# SCO2911 (MoaD/ThiS family protein), Streptomyces coelicolor

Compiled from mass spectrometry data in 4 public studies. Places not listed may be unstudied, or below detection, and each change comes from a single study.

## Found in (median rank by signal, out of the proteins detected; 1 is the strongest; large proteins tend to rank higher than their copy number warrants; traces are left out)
- cultured cells: rank 330 of 1800 (3 studies, 170 to 810)

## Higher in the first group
- Streptomyces coelicolor colonies grown on SFM agar | strain 2H1I vs wild type | quantified only in 2H1I (n=3)
- Streptomyces coelicolor colonies grown on SFM agar | strain 8H1B vs wild type | quantified only in 8H1B (n=3)
- Streptomyces coelicolor colonies grown on SFM agar | strain 9H1A vs wild type | quantified only in 9H1A (n=3)
- Streptomyces coelicolor colonies grown on SFM agar | strain 9H1B vs wild type | quantified only in 9H1B (n=3)